**SM 17:1;O2/19:1**

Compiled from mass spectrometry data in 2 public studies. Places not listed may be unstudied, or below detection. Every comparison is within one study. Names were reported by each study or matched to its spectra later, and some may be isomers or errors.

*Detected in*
  adrenal gland (Mus musculus) | 1 study
  brown adipose tissue (Mus musculus) | 1 study
  lung (Mus musculus) | 1 study